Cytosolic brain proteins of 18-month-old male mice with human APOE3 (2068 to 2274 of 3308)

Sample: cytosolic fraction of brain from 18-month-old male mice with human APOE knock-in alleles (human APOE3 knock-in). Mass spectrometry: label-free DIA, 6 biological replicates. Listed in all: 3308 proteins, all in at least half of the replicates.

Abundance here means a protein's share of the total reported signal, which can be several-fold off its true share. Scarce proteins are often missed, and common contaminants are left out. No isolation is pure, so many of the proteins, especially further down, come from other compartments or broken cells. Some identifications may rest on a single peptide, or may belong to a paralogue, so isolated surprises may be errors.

gene	protein_id	protein	share (ppm)	known_location
Sdsl	Q8R238	Serine dehydratase-like	40	
Mgst3	Q9CPU4	Glutathione S-transferase 3, mitochondrial	40	mitochondrion
Ppp1r21	Q3TDD9	Protein phosphatase 1 regulatory subunit 21	40	early endosome
Ero1a	Q8R180	ERO1-like protein alpha	40	endoplasmic reticulum and Golgi
Hid1	Q8R1F6	Protein HID1	40	cytoplasm and Golgi
Rims3	Q80U57	Regulating synaptic membrane exocytosis protein 3	40	synapse
Cstf2	Q8BIQ5	Cleavage stimulation factor subunit 2	40	nucleus
Vps18	Q8R307	Vacuolar protein sorting-associated protein 18 homolog	40	late endosome membrane and lysosome
Hace1	Q3U0D9	E3 ubiquitin-protein ligase HACE1	40	Golgi and cytoplasm
Bag5	Q8CI32	BAG family molecular chaperone regulator 5	40	
Purg	Q8R4E6	Purine-rich element-binding protein gamma	40	nucleus
Fxr1	Q61584	RNA-binding protein FXR1	40	cytoplasm and cytoplasmic ribonucleoprotein granule
Ppil1	Q9D0W5	Peptidyl-prolyl cis-trans isomerase-like 1	40	nucleus
Tial1	P70318	Nucleolysin TIAR	40	nucleus and cytoplasm
Mark2	Q05512	Serine/threonine-protein kinase MARK2	40	cell membrane and lateral cell membrane
App	P12023	Amyloid-beta precursor protein	40	cell membrane and membrane
Sh2d3c	Q9QZS8	SH2 domain-containing protein 3C	40	cytoplasm and cell membrane
Glb1	P23780	Beta-galactosidase	40	lysosome
Ythdf1	P59326	YTH domain-containing family protein 1	40	cytoplasm and p-body
Clpp	O88696	ATP-dependent Clp protease proteolytic subunit, mitochondrial	40	mitochondrion
Dbt	P53395	Lipoamide acyltransferase component of branched-chain alpha-keto acid dehydrogenase complex, mitochondrial	40	mitochondrion
Mcee	Q9D1I5	Methylmalonyl-CoA epimerase, mitochondrial	39	mitochondrion
Ube2f	Q9CY34	NEDD8-conjugating enzyme UBE2F	39	
Rgs7	O54829	Regulator of G-protein signaling 7	39	cytoplasm and cytosol
Phkb	Q7TSH2	Phosphorylase b kinase regulatory subunit beta	39	cell membrane
Cntnap1	O54991	Contactin-associated protein 1	39	membrane and cell junction
Lgi1	Q9JIA1	Leucine-rich glioma-inactivated protein 1	39	secreted and synapse
Atp5mg	Q9CPQ8	ATP synthase F(0) complex subunit g, mitochondrial	39	mitochondrion
Srgap3	Q812A2	SLIT-ROBO Rho GTPase-activating protein 3	39	
Ubash3b	Q8BGG7	Ubiquitin-associated and SH3 domain-containing protein B	39	cytoplasm and nucleus
Actn1	Q7TPR4	Alpha-actinin-1	39	cytoplasm and cytoskeleton
Fbxo3	Q9DC63	F-box only protein 3	39	nucleus
Dcxr	Q91X52	L-xylulose reductase	39	membrane and apical cell membrane
Syap1	Q9D5V6	Synapse-associated protein 1	39	cytoplasm and perinuclear region
Rcc2	Q8BK67	Protein RCC2	39	nucleus and nucleolus
Nudcd1	Q6PIP5	NudC domain-containing protein 1	39	cytoplasm and nucleus
Prnp	P04925	Major prion protein	39	cell membrane and Golgi
Glrx5	Q80Y14	Glutaredoxin-related protein 5, mitochondrial	39	mitochondrion
Sp9	Q64HY3	Transcription factor Sp9	38	nucleus
Ap3s1	Q9DCR2	AP-3 complex subunit sigma-1	38	Golgi and cytoplasmic vesicle membrane
Ppip5k1	A2ARP1	Inositol hexakisphosphate and diphosphoinositol-pentakisphosphate kinase 1	38	cytoplasm and cytosol
Cdk14	O35495	Cyclin-dependent kinase 14	38	cell membrane and cytoplasm
Mob4	Q6PEB6	MOB-like protein phocein	38	cytoplasm and perinuclear region
Ttc9b	Q9D6E4	Tetratricopeptide repeat protein 9B	38	
Myo6	Q64331	Unconventional myosin-VI	38	Golgi and nucleus
Ppp4c	P97470	Serine/threonine-protein phosphatase 4 catalytic subunit	38	cytoplasm and nucleus
Otud6b	Q8K2H2	Deubiquitinase OTUD6B	38	
Sec13	Q9D1M0	Protein SEC13 homolog	38	cytoplasmic vesicle and copii-coated vesicle membrane
Crat	P47934	Carnitine O-acetyltransferase	38	endoplasmic reticulum and peroxisome
Tbc1d10b	Q8BHL3	TBC1 domain family member 10B	38	cytoplasm
Jchain	P01592	Immunoglobulin J chain	38	secreted
Dnajc7	Q9QYI3	DnaJ homolog subfamily C member 7	38	cytoplasm and nucleus
Tmx3	Q8BXZ1	Protein disulfide-isomerase TMX3	38	endoplasmic reticulum
Casp3	P70677	Caspase-3	38	cytoplasm
Acot1	O55137	Acyl-coenzyme A thioesterase 1	38	cytoplasm and cytosol
Cisd1	Q91WS0	CDGSH iron-sulfur domain-containing protein 1	38	mitochondrion
Sqstm1	Q64337	Sequestosome-1	38	cytoplasmic vesicle and autophagosome
Nedd4	P46935	E3 ubiquitin-protein ligase NEDD4	38	cytoplasm and nucleus
Atp5pb	Q9CQQ7	ATP synthase peripheral stalk subunit b, mitochondrial	38	mitochondrion
Celf1	P28659	CUGBP Elav-like family member 1	38	nucleus and cytoplasm
Cpped1	Q8BFS6	Serine/threonine-protein phosphatase CPPED1	38	cytoplasm
Slc27a4	Q91VE0	Long-chain fatty acid transport protein 4	38	endoplasmic reticulum
Apod	P51910	Apolipoprotein D	38	secreted
Dock3	Q8CIQ7	Dedicator of cytokinesis protein 3	38	cytoplasm
Pik3r4	Q8VD65	Phosphoinositide 3-kinase regulatory subunit 4	38	late endosome and cytoplasmic vesicle
Efl1	Q8C0D5	Elongation factor-like GTPase 1	37	
Lamp2	P17047	Lysosome-associated membrane glycoprotein 2	37	lysosome and endosome membrane
Tbc1d9b	Q5SVR0	TBC1 domain family member 9B	37	membrane
Ppp6c	Q9CQR6	Serine/threonine-protein phosphatase 6 catalytic subunit	37	mitochondrion and cytoplasm
Myh14	Q6URW6	Myosin-14	37	
Trappc4	Q9ES56	Trafficking protein particle complex subunit 4	37	postsynaptic cell membrane and Golgi
Kif5a	P33175	Kinesin heavy chain isoform 5A	37	cytoplasm and perinuclear region
Ipo11	Q8K2V6	Importin-11	37	cytoplasm and nucleus
Pgrmc2	Q80UU9	Membrane-associated progesterone receptor component 2	37	membrane and nucleus
Cab39l	Q9DB16	Calcium-binding protein 39-like	37	
Nras	P08556	GTPase NRas	37	cell membrane and Golgi
Spon1	Q8VCC9	Spondin-1	37	secreted and extracellular space
Skic8	Q9ERF3	Superkiller complex protein 8	37	nucleus and cytoplasm
Hdhd3	Q9CYW4	Haloacid dehalogenase-like hydrolase domain-containing protein 3	37	
Lsm4	Q9QXA5	U6 snRNA-associated Sm-like protein LSm4	37	nucleus
Lactb2	Q99KR3	Endoribonuclease LACTB2	37	mitochondrion
Abcf1	Q6P542	ATP-binding cassette sub-family F member 1	37	cytoplasm and nucleus
Znf207	Q9JMD0	BUB3-interacting and GLEBS motif-containing protein ZNF207	37	nucleus and chromosome
Rpl22l1	Q9D7S7	Ribosomal protein eL22-like 1	36	
Adam22	Q9R1V6	Disintegrin and metalloproteinase domain-containing protein 22	36	cell membrane and cell projection
Slc2a3	P32037	Solute carrier family 2, facilitated glucose transporter member 3	36	cell membrane and perikaryon
Stx6	Q9JKK1	Syntaxin-6	36	Golgi and recycling endosome membrane
Skic3	F8VPK0	Superkiller complex protein 3	36	cytoplasm and nucleus
Cast	P51125	Calpastatin	36	
Irf2bpl	Q8K3X4	Probable E3 ubiquitin-protein ligase IRF2BPL	36	nucleus
Atp5pd	Q9DCX2	ATP synthase peripheral stalk subunit d, mitochondrial	36	mitochondrion
Dyrk1a	Q61214	Dual specificity tyrosine-phosphorylation-regulated kinase 1A	36	nucleus
Galk2	Q68FH4	N-acetylgalactosamine kinase	36	
Elmo2	Q8BHL5	Engulfment and cell motility protein 2	36	cytoplasm and cytosol
Dgkh	D3YXJ0	Diacylglycerol kinase eta	36	cytoplasm and cell membrane
Lnpk	Q7TQ95	Endoplasmic reticulum junction formation protein lunapark	36	endoplasmic reticulum
Fxyd6	Q9D164	FXYD domain-containing ion transport regulator 6	36	cell membrane
S100a16	Q9D708	Protein S100-A16	36	nucleus and nucleolus
Isca2	Q9DCB8	Iron-sulfur cluster assembly 2 homolog, mitochondrial	36	mitochondrion
Slc17a6	Q8BLE7	Vesicular glutamate transporter 2	36	cytoplasmic vesicle and secretory vesicle
Snx15	Q91WE1	Sorting nexin-15	36	cytoplasm and membrane
Dgke	Q9R1C6	Diacylglycerol kinase epsilon	36	membrane and cytoplasm
Arfgef1	G3X9K3	Brefeldin A-inhibited guanine nucleotide-exchange protein 1	35	cytoplasm and perinuclear region
Trp53i11	Q4QQM4	Tumor protein p53-inducible protein 11	35	membrane
Ube2h	P62257	Ubiquitin-conjugating enzyme E2 H	35	
Atl2	Q6PA06	Atlastin-2	35	endoplasmic reticulum
Tm9sf2	P58021	Transmembrane 9 superfamily member 2	35	endosome membrane and Golgi
Pdlim1	O70400	PDZ and LIM domain protein 1	35	cytoplasm and cytoskeleton
Hsdl2	Q2TPA8	Hydroxysteroid dehydrogenase-like protein 2	35	peroxisome and mitochondrion
Ppat	Q8CIH9	Amidophosphoribosyltransferase	35	
Trim46	Q7TNM2	Tripartite motif-containing protein 46	35	cell projection and axon
Dgki	D3YWQ0	Diacylglycerol kinase iota	35	cell projection and axon
Fdxr	Q61578	NADPH:adrenodoxin oxidoreductase, mitochondrial	35	mitochondrion
Pitpnm2	Q6ZPQ6	Membrane-associated phosphatidylinositol transfer protein 2	35	endomembrane system and cytoplasm
Pde4a	O89084	3',5'-cyclic-AMP phosphodiesterase 4A	35	cytoplasm and cytosol
Ttc38	A3KMP2	Tetratricopeptide repeat protein 38	35	
Wdr48	Q8BH57	WD repeat-containing protein 48	35	nucleus and cytoplasm
Tkfc	Q8VC30	Triokinase/FMN cyclase	35	
Dus3l	Q91XI1	tRNA-dihydrouridine(47) synthase [NAD(P)(+)]-like	35	
Adam23	Q9R1V7	Disintegrin and metalloproteinase domain-containing protein 23	35	cell membrane and secreted
Vbp1	P61759	Prefoldin subunit 3	35	cytoplasm and nucleus
Metap2	O08663	Methionine aminopeptidase 2	35	cytoplasm
Oxsm	Q9D404	3-oxoacyl-[acyl-carrier-protein] synthase, mitochondrial	35	mitochondrion
Rac3	P60764	Ras-related C3 botulinum toxin substrate 3	35	cytoplasm and endomembrane system
Timm44	O35857	Mitochondrial import inner membrane translocase subunit TIM44	35	mitochondrion
Tsc2	Q61037	Tuberin	35	lysosome and cytoplasm
Nptxr	Q99J85	Neuronal pentraxin receptor	35	membrane
Hmgn5	Q9JL35	High mobility group nucleosome-binding domain-containing protein 5	35	nucleus
Ndufs2	Q91WD5	NADH dehydrogenase [ubiquinone] iron-sulfur protein 2, mitochondrial	35	mitochondrion
Slc12a2	P55012	Solute carrier family 12 member 2	35	basolateral cell membrane
Taco1	Q8K0Z7	Translational activator of cytochrome c oxidase 1	34	mitochondrion
Snx16	Q8C080	Sorting nexin-16	34	early endosome membrane and late endosome membrane
Ttc39c	Q8VE09	Tetratricopeptide repeat protein 39C	34	
Aldob	Q91Y97	Fructose-bisphosphate aldolase B	34	cytoplasm and cytosol
Mlec	Q6ZQI3	Malectin	34	endoplasmic reticulum
Eif3m	Q99JX4	Eukaryotic translation initiation factor 3 subunit M	34	cytoplasm
Ech1	O35459	Delta(3,5)-Delta(2,4)-dienoyl-CoA isomerase, mitochondrial	34	mitochondrion and peroxisome
Pacs2	Q3V3Q7	Phosphofurin acidic cluster sorting protein 2	34	endoplasmic reticulum and mitochondrion
Ctnnb1	Q02248	Catenin beta-1	34	cytoplasm and nucleus
Nrxn3	Q6P9K9	Neurexin-3	34	presynaptic cell membrane
Pir	Q9D711	Pirin	34	nucleus and cytoplasm
Xdh	Q00519	Xanthine dehydrogenase/oxidase	34	cytoplasm and peroxisome
Dag1	Q62165	Dystroglycan 1	34	secreted and extracellular space
Flad1	Q8R123	FAD synthase	34	cytoplasm
Ckmt2	Q6P8J7	Creatine kinase S-type, mitochondrial	34	mitochondrion
Bzw2	Q91VK1	eIF5-mimic protein 1	34	cytoplasm
Txndc9	Q9CQ79	Thioredoxin domain-containing protein 9	34	cytoplasm and nucleus
Usp47	Q8BY87	Ubiquitin carboxyl-terminal hydrolase 47	34	cytoplasm
Wdfy3	Q6VNB8	WD repeat and FYVE domain-containing protein 3	34	nucleus and cytoplasm
Sf3b2	Q3UJB0	Splicing factor 3B subunit 2	34	nucleus
Fgb	Q8K0E8	Fibrinogen beta chain	34	secreted
Guk1	Q64520	Guanylate kinase	34	photoreceptor inner segment and cytoplasm
Rps6ka1	P18653	Ribosomal protein S6 kinase alpha-1	34	nucleus and cytoplasm
Htra2	Q9JIY5	Serine protease HTRA2, mitochondrial	34	mitochondrion
Rgs10	Q9CQE5	Regulator of G-protein signaling 10	34	cytoplasm and cytosol
Pycr2	Q922Q4	Pyrroline-5-carboxylate reductase 2	34	cytoplasm and mitochondrion
Sec23b	Q9D662	Protein transport protein Sec23B	34	cytoplasmic vesicle and copii-coated vesicle membrane
Hmgb2	P30681	High mobility group protein B2	34	nucleus and chromosome
Csdc2	Q91YQ3	Cold shock domain-containing protein C2	34	nucleus and cytoplasm
Psip1	Q99JF8	PC4 and SFRS1-interacting protein	34	nucleus
Dcaf11	Q91VU6	DDB1- and CUL4-associated factor 11	34	
Ephx1	Q9D379	Epoxide hydrolase 1	34	microsome membrane and endoplasmic reticulum
Vasp	P70460	Vasodilator-stimulated phosphoprotein	34	cytoplasm and cytoskeleton
Yjefn3	F6W8I0	YjeF N-terminal domain-containing protein 3	33	
Cep170	Q6A065	Centrosomal protein of 170 kDa	33	cytoplasm and cytoskeleton
Calcoco1	Q8CGU1	Calcium-binding and coiled-coil domain-containing protein 1	33	cytoplasm and nucleus
Kif3b	Q61771	Kinesin-like protein KIF3B	33	cytoplasm and cytoskeleton
Vamp1	Q62442	Vesicle-associated membrane protein 1	33	cytoplasmic vesicle and secretory vesicle
Eif1b	Q9CXU9	Eukaryotic translation initiation factor 1b	33	
Emc7	Q9EP72	Endoplasmic reticulum membrane protein complex subunit 7	33	endoplasmic reticulum
Zfyve1	Q810J8	Zinc finger FYVE domain-containing protein 1	33	Golgi and endoplasmic reticulum
Strip1	Q8C079	Striatin-interacting protein 1	33	cytoplasm
Kcnj10	Q9JM63	ATP-sensitive inward rectifier potassium channel 10	33	membrane and basolateral cell membrane
Eps15	P42567	Epidermal growth factor receptor substrate 15	33	cytoplasm and cell membrane
Mri1	Q9CQT1	Methylthioribose-1-phosphate isomerase	33	cytoplasm and nucleus
Larp1	Q6ZQ58	La-related protein 1	33	cytoplasm and cytoplasmic granule
Surf4	Q64310	Surfeit locus protein 4	33	endoplasmic reticulum and Golgi
Cbl	P22682	E3 ubiquitin-protein ligase CBL	33	cytoplasm and cell membrane
Katnb1	Q8BG40	Katanin p80 WD40 repeat-containing subunit B1	33	cytoplasm and cytoskeleton
Usp38	Q8BW70	Ubiquitin carboxyl-terminal hydrolase 38	33	cytoplasm and nucleus
Nrbp2	Q91V36	Nuclear receptor-binding protein 2	33	cytoplasm
Acaca	Q5SWU9	Acetyl-CoA carboxylase 1	33	cytoplasm and cytosol
Tmx1	Q8VBT0	Thioredoxin-related transmembrane protein 1	33	endoplasmic reticulum and mitochondrion
Aplp1	Q03157	Amyloid beta precursor like protein 1	32	cell membrane and cytoplasm
Cutc	Q9D8X1	Copper homeostasis protein cutC homolog	32	cytoplasm and nucleus
Aqp4	P55088	Aquaporin-4	32	cell membrane and basolateral cell membrane
Gstt3	Q99L20	Glutathione S-transferase theta-3	32	cytoplasm
Atg4b	Q8BGE6	Cysteine protease ATG4B	32	cytoplasm and cytosol
Serpinh1	P19324	Serpin H1	32	endoplasmic reticulum
Rabif	Q91X96	Guanine nucleotide exchange factor MSS4	32	
Atad3a	Q925I1	ATPase family AAA domain-containing protein 3A	32	mitochondrion
Hdac2	P70288	Histone deacetylase 2	32	nucleus and cytoplasm
Setd3	Q91WC0	Actin-histidine N-methyltransferase	32	cytoplasm and nucleus
Pik3c3	Q6PF93	Phosphatidylinositol 3-kinase catalytic subunit type 3	32	midbody and late endosome
Rundc3a	O08576	RUN domain-containing protein 3A	32	
Fuom	Q8R2K1	Fucose mutarotase	32	
Abhd11	Q8K4F5	sn-1-specific diacylglycerol lipase ABHD11	32	mitochondrion
Asah1	Q9WV54	Acid ceramidase	32	lysosome and secreted
Gh1	P06880	Somatotropin	32	secreted
Ank1	Q02357	Ankyrin-1	32	cytoplasm and cytoskeleton
Copg1	Q9QZE5	Coatomer subunit gamma-1	32	cytoplasm and cytosol
Atp6v1g2	Q9WTT4	V-type proton ATPase subunit G 2	32	melanosome and cytoplasmic vesicle
Gtf2i	Q9ESZ8	General transcription factor II-I	32	cytoplasm and nucleus
Dffa	O54786	DNA fragmentation factor subunit alpha	32	cytoplasm
Paox	Q8C0L6	Peroxisomal N(1)-acetyl-spermine/spermidine oxidase	32	peroxisome and cytoplasm
Tcp11l1	Q8BTG3	T-complex protein 11-like protein 1	32	
Tmem35a	Q9D328	Novel acetylcholine receptor chaperone	32	peroxisome and cytoplasmic vesicle